Title: CRYGD Gamma-crystallin D, Homo sapiens

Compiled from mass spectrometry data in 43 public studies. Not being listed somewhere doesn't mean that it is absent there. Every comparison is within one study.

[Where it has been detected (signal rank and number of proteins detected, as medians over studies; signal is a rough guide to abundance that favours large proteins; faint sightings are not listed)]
* lens: #8 of 880 (2 studies)
* anterior lens capsule: #84 of 5500 (1 study)
* vitreous humor: #240 of 600 (2 studies, 26 to 460)
* aqueous humor: #340 of 740 (6 studies, 250 to 980)
* HEL92.1.7 cells: #1100 of 5800 (1 study)
* mobilized peripheral blood CD34+ cells: #2000 of 8300 (1 study)
* HEK293T cells (Homo sapiens with Severe acute respiratory syndrome coronavirus 2): #1700 of 5200 (1 study)
* ventricular zone: #1500 of 2600 (1 study)
* frontal lobe: #1800 of 3000 (1 study)
* HEK293 cells: #3300 of 7100 (11 studies, middle half 3300 to 3900)
* KG-1 cells: #3300 of 6000 (1 study)
* leukemic stem/progenitor cells: #3800 of 7800 (1 study)
* HEK293T cells: #3600 of 7000 (11 studies, middle half 2900 to 4200)
* choroid plexus organoids: #4200 of 6300 (1 study)
* induced pluripotent stem cells: #4800 of 7900 (2 studies, 4700 to 4900)
* SK-N-BE(2) cells: #4800 of 7600 (1 study)

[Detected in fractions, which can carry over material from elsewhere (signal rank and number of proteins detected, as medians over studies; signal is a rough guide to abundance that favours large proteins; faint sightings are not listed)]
* lens, urea-insoluble fraction: #45 of 400 (1 study)
* aqueous humor, depleted of abundant proteins: #94 of 530 (1 study)

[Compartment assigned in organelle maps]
* cytosol: HEK293 cells

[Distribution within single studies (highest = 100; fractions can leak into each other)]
* HEL92.1.7 cells 100, KG-1 cells 16

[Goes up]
* urea-insoluble fraction of human lenses; middle-aged (48-64 years) vs young (18-22 years) transparent lenses: 4.9x (n=4)

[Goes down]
* human KOLF2.1J iPSCs differentiated into neurons in culture; day 3 of neuronal differentiation vs undifferentiated iPSCs: quantified only in day 0 (n=5)